Protein content of parental human KU1919 bladder cancer cells (rows 1–342 of 2394)

KU1919 is a human urinary bladder carcinoma cell line. The parental, drug-sensitive cells were grown in IMDM with 10% fetal bovine serum without antibiotics or chemotherapy drugs. Whole-cell lysates were measured by data-independent acquisition mass spectrometry, and the line serves as the reference for its gemcitabine-, cisplatin- and combination-resistant derivatives.

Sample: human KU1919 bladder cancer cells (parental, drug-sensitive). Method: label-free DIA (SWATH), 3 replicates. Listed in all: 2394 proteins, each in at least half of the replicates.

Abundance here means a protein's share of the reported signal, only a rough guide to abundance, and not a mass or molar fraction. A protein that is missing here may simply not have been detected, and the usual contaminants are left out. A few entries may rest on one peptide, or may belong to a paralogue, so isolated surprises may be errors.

gene	protein_name	amount (ppm)	found_in
MIF	Macrophage migration inhibitory factor	26000	3/3
TUBB4B	Tubulin beta-4B chain	18000	3/3
RPL22	Large ribosomal subunit protein eL22	12000	3/3
PFN1	Profilin-1	10000	3/3
H2AC21	Histone H2A type 2-B	6700	2/3
RPL24	Large ribosomal subunit protein eL24	6000	3/3
KRT8	Keratin, type II cytoskeletal 8	6000	3/3
FKBP1A	Peptidyl-prolyl cis-trans isomerase FKBP1A	5600	3/3
KRT7	Keratin, type II cytoskeletal 7	5500	3/3
SRSF6	Serine/arginine-rich splicing factor 6	5400	3/3
HMGB1	High mobility group protein B1	5200	3/3
SNRPD2	Small nuclear ribonucleoprotein Sm D2	4900	3/3
PTGES3	Prostaglandin E synthase 3	4200	3/3
ARPC5	Actin-related protein 2/3 complex subunit 5	3900	3/3
UBE2V1	Ubiquitin-conjugating enzyme E2 variant 1	3400	3/3
CFL1	Cofilin-1	3400	3/3
SNRPF	Small nuclear ribonucleoprotein F	3300	3/3
RPS4X	Small ribosomal subunit protein eS4, X isoform	3200	3/3
RPL13A	Large ribosomal subunit protein uL13	3100	2/3
RACK1	Small ribosomal subunit protein RACK1	3000	3/3
EEF1D	Elongation factor 1-delta	2900	3/3
RPS2	Small ribosomal subunit protein uS5	2700	3/3
RPL27A	Large ribosomal subunit protein uL15	2700	3/3
RPL11	Large ribosomal subunit protein uL5	2700	3/3
HSP90B1	Endoplasmin	2600	3/3
KRT19	Keratin, type I cytoskeletal 19	2600	3/3
HSPE1	10 kDa heat shock protein, mitochondrial	2500	3/3
PFDN1	Prefoldin subunit 1	2500	3/3
S100A11	Protein S100-A11	2400	3/3
UBE2N	Ubiquitin-conjugating enzyme E2 N	2400	3/3
NME2	Nucleoside diphosphate kinase B	2300	3/3
EEF1G	Elongation factor 1-gamma	2300	3/3
HNRNPH1	Heterogeneous nuclear ribonucleoprotein H	2300	3/3
HNRNPM	Heterogeneous nuclear ribonucleoprotein M	2300	3/3
RPS12	Small ribosomal subunit protein eS12	2300	3/3
YWHAG	14-3-3 protein gamma	2200	3/3
PBXIP1	Pre-B-cell leukemia transcription factor-interacting protein 1	2200	3/3
ENO1	Alpha-enolase	2200	3/3
RPL14	Large ribosomal subunit protein eL14	2200	3/3
RPS25	Small ribosomal subunit protein eS25	2200	3/3
PGK1	Phosphoglycerate kinase 1	2200	3/3
PCBP1	Poly(rC)-binding protein 1	2100	3/3
RPS18	Small ribosomal subunit protein uS13	2100	3/3
RPS10	Small ribosomal subunit protein eS10	2100	3/3
HNRNPK	Heterogeneous nuclear ribonucleoprotein K	2100	3/3
RPL5	Large ribosomal subunit protein uL18	2000	3/3
TXNDC17	Thioredoxin domain-containing protein 17	2000	3/3
RPL29	Large ribosomal subunit protein eL29	2000	2/3
SH3BGRL3	SH3 domain-binding glutamic acid-rich-like protein 3	2000	2/3
RPL37A	Large ribosomal subunit protein eL43	2000	3/3
EEF1B2	Elongation factor 1-beta	2000	3/3
TPM3	Tropomyosin alpha-3 chain	1900	3/3
KHDRBS1	KH domain-containing, RNA-binding, signal transduction-associated protein 1	1900	3/3
SFPQ	Splicing factor, proline- and glutamine-rich	1900	3/3
PSMB6	Proteasome subunit beta type-6	1900	3/3
SRP14	Signal recognition particle 14 kDa protein	1900	3/3
TPT1	Translationally-controlled tumor protein	1900	3/3
SERBP1	SERPINE1 mRNA-binding protein 1	1800	3/3
TPM2	Tropomyosin beta chain	1800	3/3
SNRPD1	Small nuclear ribonucleoprotein Sm D1	1800	3/3
DPY30	Protein dpy-30 homolog	1800	3/3
LGALS1	Galectin-1	1800	3/3
UAP1	UDP-N-acetylhexosamine pyrophosphorylase	1700	3/3
PSMB7	Proteasome subunit beta type-7	1700	3/3
CMBL	Carboxymethylenebutenolidase homolog	1700	2/3
SUB1	Activated RNA polymerase II transcriptional coactivator p15	1700	3/3
HMGB2	High mobility group protein B2	1700	3/3
RPL30	Large ribosomal subunit protein eL30	1700	3/3
MAPRE1	Microtubule-associated protein RP/EB family member 1	1700	3/3
ZYX	Zyxin	1700	3/3
RPL4	Large ribosomal subunit protein uL4	1700	3/3
PHGDH	D-3-phosphoglycerate dehydrogenase	1700	3/3
PTBP1	Polypyrimidine tract-binding protein 1	1700	3/3
RAN	GTP-binding nuclear protein Ran	1700	3/3
PCNA	Proliferating cell nuclear antigen	1600	3/3
RPS7	Small ribosomal subunit protein eS7	1600	3/3
BANF1	Barrier-to-autointegration factor	1600	3/3
PFN2	Profilin-2	1600	3/3
RPL31	Large ribosomal subunit protein eL31	1600	3/3
RPS26	Small ribosomal subunit protein eS26	1600	3/3
MYDGF	Myeloid-derived growth factor	1600	3/3
RPL36	Large ribosomal subunit protein eL36	1600	3/3
RPL10	Large ribosomal subunit protein uL16	1500	2/3
CCT8	T-complex protein 1 subunit theta	1500	3/3
RPL34	Large ribosomal subunit protein eL34	1500	2/3
PTMS	Parathymosin	1500	2/3
ALDH1A3	Retinaldehyde dehydrogenase 3	1500	3/3
ERP29	Endoplasmic reticulum resident protein 29	1500	3/3
LSM3	U6 snRNA-associated Sm-like protein LSm3	1500	3/3
RPL19	Large ribosomal subunit protein eL19	1500	2/3
CLNS1A	Methylosome subunit pICln	1500	3/3
HNRNPL	Heterogeneous nuclear ribonucleoprotein L	1400	3/3
ANXA2	Annexin A2	1400	3/3
RPL18	Large ribosomal subunit protein eL18	1400	3/3
RPS20	Small ribosomal subunit protein uS10	1400	3/3
CAPNS1	Calpain small subunit 1	1400	3/3
FSCN1	Fascin	1400	3/3
YWHAE	14-3-3 protein epsilon	1400	3/3
EMG1	Ribosomal RNA small subunit methyltransferase NEP1	1400	3/3
APRT	Adenine phosphoribosyltransferase	1400	3/3
RPS24	Small ribosomal subunit protein eS24	1400	2/3
NT5C3A	Cytosolic 5'-nucleotidase 3A	1400	2/3
SRSF7	Serine/arginine-rich splicing factor 7	1400	3/3
RABL3	Rab-like protein 3	1400	2/3
CLIC1	Chloride intracellular channel protein 1	1400	3/3
SLC25A3	Solute carrier family 25 member 3	1400	3/3
RPS3	Small ribosomal subunit protein uS3	1400	3/3
RPL35A	Large ribosomal subunit protein eL33	1400	3/3
NACA4P	Putative nascent polypeptide-associated complex subunit alpha-like protein	1300	3/3
EIF6	Eukaryotic translation initiation factor 6	1300	3/3
YWHAQ	14-3-3 protein theta	1300	3/3
HSPD1	60 kDa heat shock protein, mitochondrial	1300	3/3
CCT6A	T-complex protein 1 subunit zeta	1300	3/3
SRP9	Signal recognition particle 9 kDa protein	1300	3/3
RHOC	Rho-related GTP-binding protein RhoC	1300	3/3
FAU	Ubiquitin-like FUBI-ribosomal protein eS30 fusion protein	1300	3/3
CDC37	Hsp90 co-chaperone Cdc37	1300	3/3
PABPC1	Polyadenylate-binding protein 1	1300	3/3
ELAVL1	ELAV-like protein 1	1300	3/3
KHSRP	Far upstream element-binding protein 2	1300	3/3
PSMB4	Proteasome subunit beta type-4	1300	3/3
RPLP0	Large ribosomal subunit protein uL10	1200	3/3
CD9	CD9 antigen	1200	3/3
ATP5F1A	ATP synthase F(1) complex subunit alpha, mitochondrial	1200	3/3
HSP90AA1	Heat shock protein HSP 90-alpha	1200	3/3
ATP5PF	ATP synthase peripheral stalk subunit F6, mitochondrial	1200	3/3
ZNF207	BUB3-interacting and GLEBS motif-containing protein ZNF207	1200	3/3
VBP1	Prefoldin subunit 3	1200	3/3
TPD52L2	Tumor protein D54	1200	3/3
STMN1	Stathmin	1200	3/3
RPLP2	Large ribosomal subunit protein P2	1200	3/3
CD44	CD44 antigen	1200	3/3
ATP1A4	Sodium/potassium-transporting ATPase subunit alpha-4	1200	2/3
RBM14	RNA-binding protein 14	1200	3/3
PHB2	Prohibitin-2	1200	3/3
FKBP10	Peptidyl-prolyl cis-trans isomerase FKBP10	1200	3/3
ECHS1	Enoyl-CoA hydratase, mitochondrial	1200	3/3
C11orf98	Uncharacterized protein C11orf98	1200	3/3
H1-3	Histone H1.3	1200	2/3
TIMM8A	Mitochondrial import inner membrane translocase subunit Tim8 A	1200	3/3
PRDX1	Peroxiredoxin-1	1100	3/3
RPLP1	Large ribosomal subunit protein P1	1100	3/3
POLR2K	DNA-directed RNA polymerases I, II, and III subunit RPABC4	1100	3/3
RPSA	Small ribosomal subunit protein uS2	1100	3/3
ALDOA	Fructose-bisphosphate aldolase A	1100	3/3
EIF1	Eukaryotic translation initiation factor 1	1100	3/3
ARPC4	Actin-related protein 2/3 complex subunit 4	1100	3/3
PEBP1	Phosphatidylethanolamine-binding protein 1	1100	3/3
LAMP1	Lysosome-associated membrane glycoprotein 1	1100	3/3
RPL38	Large ribosomal subunit protein eL38	1100	3/3
TXNDC12	Thioredoxin domain-containing protein 12	1100	3/3
LSM12	Protein LSM12	1100	3/3
YWHAB	14-3-3 protein beta/alpha	1100	3/3
P2RX1	P2X purinoceptor 1	1100	2/3
HNRNPA0	Heterogeneous nuclear ribonucleoprotein A0	1100	3/3
PAICS	Bifunctional phosphoribosylaminoimidazole carboxylase/phosphoribosylaminoimidazole succinocarboxamide synthetase	1100	3/3
PA2G4	Proliferation-associated protein 2G4	1100	3/3
COX17	Cytochrome c oxidase copper chaperone	1100	3/3
KRT18	Keratin, type I cytoskeletal 18	1100	3/3
IQGAP2	Ras GTPase-activating-like protein IQGAP2	1100	3/3
H4C1	Histone H4	1100	3/3
RPL17	Large ribosomal subunit protein uL22	1000	3/3
SDC1	Syndecan-1	1000	3/3
GRB2	Growth factor receptor-bound protein 2	1000	3/3
RUVBL2	RuvB-like 2	1000	3/3
SUN2	SUN domain-containing protein 2	1000	3/3
RCC1	Regulator of chromosome condensation	1000	3/3
CAPZA1	F-actin-capping protein subunit alpha-1	1000	3/3
RPS3A	Small ribosomal subunit protein eS1	1000	3/3
RPL18A	Large ribosomal subunit protein eL20	1000	3/3
TBCA	Tubulin-specific chaperone A	1000	3/3
FUBP1	Far upstream element-binding protein 1	1000	3/3
ATP5F1B	ATP synthase F(1) complex subunit beta, mitochondrial	1000	3/3
PSMA5	Proteasome subunit alpha type-5	1000	3/3
SERPINB2	Plasminogen activator inhibitor 2	1000	3/3
BTF3	Transcription factor BTF3	1000	3/3
UCHL1	Ubiquitin carboxyl-terminal hydrolase isozyme L1	1000	3/3
EIF5A	Eukaryotic translation initiation factor 5A-1	990	3/3
SUPT6H	Transcription elongation factor SPT6	990	3/3
RPL12	Large ribosomal subunit protein uL11	980	3/3
PPP5C	Serine/threonine-protein phosphatase 5	980	3/3
NAA50	N-alpha-acetyltransferase 50	980	3/3
CBR1	Carbonyl reductase [NADPH] 1	970	3/3
MYL6	Myosin light polypeptide 6	970	2/3
TRMT112	Multifunctional methyltransferase subunit TRM112-like protein	970	3/3
LYPLA1	Acyl-protein thioesterase 1	970	3/3
PRDX5	Peroxiredoxin-5, mitochondrial	970	3/3
SNRPC	U1 small nuclear ribonucleoprotein C	970	3/3
GLOD4	Glyoxalase domain-containing protein 4	960	3/3
EEF1E1	Eukaryotic translation elongation factor 1 epsilon-1	960	3/3
ACTL6A	Actin-like protein 6A	960	3/3
SF3B4	Splicing factor 3B subunit 4	950	3/3
LAMTOR5	Ragulator complex protein LAMTOR5	950	3/3
EIF3J	Eukaryotic translation initiation factor 3 subunit J	940	3/3
EDF1	Endothelial differentiation-related factor 1	940	3/3
ILF2	Interleukin enhancer-binding factor 2	930	3/3
VWF	von Willebrand factor	930	3/3
TKT	Transketolase	920	3/3
AMPD2	AMP deaminase 2	920	3/3
CFDP1	Craniofacial development protein 1	910	3/3
TFG	Protein TFG	910	3/3
S100A14	Protein S100-A14	910	3/3
PDIA4	Protein disulfide-isomerase A4	900	3/3
DDX39B	Spliceosome RNA helicase DDX39B	900	3/3
RPS9	Small ribosomal subunit protein uS4	890	3/3
S100A10	Protein S100-A10	890	3/3
RPS8	Small ribosomal subunit protein eS8	880	3/3
TXN	Thioredoxin	880	3/3
GAPDH	Glyceraldehyde-3-phosphate dehydrogenase	880	3/3
PDIA3	Protein disulfide-isomerase A3	880	3/3
SOD1	Superoxide dismutase [Cu-Zn]	880	3/3
UFM1	Ubiquitin-fold modifier 1	880	3/3
SNX3	Sorting nexin-3	870	2/3
SARNP	SAP domain-containing ribonucleoprotein	870	3/3
COL15A1	Collagen alpha-1(XV) chain	870	3/3
PARK7	Parkinson disease protein 7	870	3/3
PPFIA1	Liprin-alpha-1	870	3/3
ATP5PD	ATP synthase peripheral stalk subunit d, mitochondrial	860	3/3
PLEC	Plectin	860	3/3
PQBP1	Polyglutamine-binding protein 1	850	3/3
EIF3I	Eukaryotic translation initiation factor 3 subunit I	850	3/3
TCP1	T-complex protein 1 subunit alpha	850	3/3
SLC25A5	ADP/ATP translocase 2	840	2/3
RANBP1	Ran-specific GTPase-activating protein	840	3/3
CSTF2	Cleavage stimulation factor subunit 2	840	3/3
RPS19	Small ribosomal subunit protein eS19	840	3/3
CD151	CD151 antigen	840	2/3
PSMA3	Proteasome subunit alpha type-3	830	3/3
NUCKS1	Nuclear ubiquitous casein and cyclin-dependent kinase substrate 1	830	2/3
RPL21	Large ribosomal subunit protein eL21	830	3/3
LMNA	Prelamin-A/C	820	3/3
SRSF9	Serine/arginine-rich splicing factor 9	820	3/3
TUBB2B	Tubulin beta-2B chain	820	3/3
CSTB	Cystatin-B	820	3/3
RPL7A	Large ribosomal subunit protein eL8	820	3/3
PSPC1	Paraspeckle component 1	810	3/3
AHCY	Adenosylhomocysteinase	810	3/3
SARS1	Serine--tRNA ligase, cytoplasmic	810	3/3
MDH1	Malate dehydrogenase, cytoplasmic	810	3/3
PAFAH1B2	Platelet-activating factor acetylhydrolase IB subunit alpha2	800	3/3
EIF3C	Eukaryotic translation initiation factor 3 subunit C	790	3/3
PLD3	5'-3' exonuclease PLD3	790	3/3
HNRNPA1	Heterogeneous nuclear ribonucleoprotein A1	790	3/3
POLR1G	DNA-directed RNA polymerase I subunit RPA34	790	3/3
DSTN	Destrin	790	3/3
GRPEL1	GrpE protein homolog 1, mitochondrial	790	2/3
IMPDH2	Inosine-5'-monophosphate dehydrogenase 2	790	3/3
HSPA5	Endoplasmic reticulum chaperone BiP	790	3/3
TPI1	Triosephosphate isomerase	790	3/3
RPL6	Large ribosomal subunit protein eL6	780	3/3
MCM5	DNA replication licensing factor MCM5	780	3/3
RPS14	Small ribosomal subunit protein uS11	780	3/3
BCAS2	Pre-mRNA-splicing factor SPF27	770	3/3
ATXN2L	Ataxin-2-like protein	770	3/3
RPL27	Large ribosomal subunit protein eL27	770	3/3
ATP6V1G1	V-type proton ATPase subunit G 1	770	3/3
RUVBL1	RuvB-like 1	760	3/3
RAB7A	Ras-related protein Rab-7a	760	3/3
PGAM1	Phosphoglycerate mutase 1	760	3/3
RNF114	E3 ubiquitin-protein ligase RNF114	760	2/3
ANXA5	Annexin A5	750	3/3
TIMM13	Mitochondrial import inner membrane translocase subunit Tim13	750	3/3
PLBD2	Putative phospholipase B-like 2	750	3/3
TAX1BP3	Tax1-binding protein 3	740	3/3
POLR1D	DNA-directed RNA polymerases I and III subunit RPAC2	740	3/3
TUFM	Elongation factor Tu, mitochondrial	740	3/3
FLNA	Filamin-A	730	3/3
CHLSN	Protein cholesin	730	3/3
EEF2	Elongation factor 2	730	3/3
SHMT2	Serine hydroxymethyltransferase, mitochondrial	730	3/3
PPP1CA	Serine/threonine-protein phosphatase PP1-alpha catalytic subunit	730	2/3
L1RE1	LINE-1 retrotransposable element ORF1 protein	730	3/3
TRA2B	Transformer-2 protein homolog beta	730	3/3
P4HB	Protein disulfide-isomerase	720	3/3
TBCB	Tubulin-folding cofactor B	720	3/3
ANP32B	Acidic leucine-rich nuclear phosphoprotein 32 family member B	720	3/3
DYNLRB1	Dynein light chain roadblock-type 1	720	3/3
SNU13	NHP2-like protein 1	720	3/3
PRKCSH	Glucosidase 2 subunit beta	720	3/3
ALDH16A1	Aldehyde dehydrogenase family 16 member A1	720	3/3
RPS27	Small ribosomal subunit protein eS27	710	3/3
RPL23A	Large ribosomal subunit protein uL23	710	3/3
FEN1	Flap endonuclease 1	710	3/3
F11R	Junctional adhesion molecule A	710	3/3
FASN	Fatty acid synthase	710	3/3
ACTR3	Actin-related protein 3	700	3/3
YWHAZ	14-3-3 protein zeta/delta	700	3/3
HNRNPU	Heterogeneous nuclear ribonucleoprotein U	700	3/3
ATP5PO	ATP synthase peripheral stalk subunit OSCP, mitochondrial	700	3/3
SRSF3	Serine/arginine-rich splicing factor 3	700	3/3
POLR2L	DNA-directed RNA polymerases I, II, and III subunit RPABC5	700	3/3
HSP90AB1	Heat shock protein HSP 90-beta	700	3/3
RPA1	Replication protein A 70 kDa DNA-binding subunit	690	3/3
XRCC5	X-ray repair cross-complementing protein 5	690	3/3
RPS17	Small ribosomal subunit protein eS17	690	3/3
PDIA6	Protein disulfide-isomerase A6	690	3/3
RPS11	Small ribosomal subunit protein uS17	690	3/3
RRM2	Ribonucleoside-diphosphate reductase subunit M2	690	3/3
ARF4	ADP-ribosylation factor 4	690	3/3
CTTN	Src substrate cortactin	690	3/3
CHMP2B	Charged multivesicular body protein 2b	680	2/3
S100A6	Protein S100-A6	680	2/3
VAT1	Synaptic vesicle membrane protein VAT-1 homolog	680	3/3
QTRT1	Queuine tRNA-ribosyltransferase catalytic subunit 1	680	3/3
HSPA9	Stress-70 protein, mitochondrial	680	3/3
TFRC	Transferrin receptor protein 1	680	3/3
ANXA8	Annexin A8	680	3/3
SRSF1	Serine/arginine-rich splicing factor 1	680	3/3
HTATSF1	17S U2 SnRNP complex component HTATSF1	670	3/3
YBX3	Y-box-binding protein 3	670	3/3
RPS15A	Small ribosomal subunit protein uS8	670	3/3
SYNCRIP	Heterogeneous nuclear ribonucleoprotein Q	670	3/3
PHB1	Prohibitin 1	670	3/3
NPM3	Nucleoplasmin-3	670	3/3
TXNL1	Thioredoxin-like protein 1	670	3/3
DDX5	Probable ATP-dependent RNA helicase DDX5	670	3/3
CSDE1	Cold shock domain-containing protein E1	670	3/3
ARPC1A	Actin-related protein 2/3 complex subunit 1A	660	3/3
NONO	Non-POU domain-containing octamer-binding protein	660	3/3
CARHSP1	Calcium-regulated heat-stable protein 1	660	3/3
EXOSC3	Exosome complex component RRP40	660	2/3
PSMB1	Proteasome subunit beta type-1	660	3/3
CPSF1	Cleavage and polyadenylation specificity factor subunit 1	660	2/3
RPL3	Large ribosomal subunit protein uL3	650	3/3
COX4I1	Cytochrome c oxidase subunit 4 isoform 1, mitochondrial	650	3/3
ACP1	Low molecular weight phosphotyrosine protein phosphatase	650	3/3
EIF4B	Eukaryotic translation initiation factor 4B	650	3/3
SNRPA1	U2 small nuclear ribonucleoprotein A'	650	3/3
MAPK1IP1L	MAPK-interacting and spindle-stabilizing protein-like	640	2/3
EIF3B	Eukaryotic translation initiation factor 3 subunit B	640	3/3
FKBP2	Peptidyl-prolyl cis-trans isomerase FKBP2	640	3/3
SCAMP4	Secretory carrier-associated membrane protein 4	640	3/3
TMSB10	Thymosin beta-10	640	3/3
COPZ1	Coatomer subunit zeta-1	640	3/3
PRPF40A	Pre-mRNA-processing factor 40 homolog A	640	3/3
PCBP2	Poly(rC)-binding protein 2	640	3/3
ATOX1	Copper transport protein ATOX1	630	3/3
NR2C2AP	Nuclear receptor 2C2-associated protein	630	3/3
SAFB	Scaffold attachment factor B1	630	3/3
RPL32	Large ribosomal subunit protein eL32	630	2/3
EIF4A1	Eukaryotic initiation factor 4A-I	630	3/3
CORO1B	Coronin-1B	630	3/3

Simple-epithelial keratins 8, 7 and 19 rank among the most abundant proteins, marking the epithelial origin of these cells. The rest of the top is dominated by ribosomal proteins, translation elongation factors, histone H2A and RNA-binding proteins such as HNRNPK and PCBP1.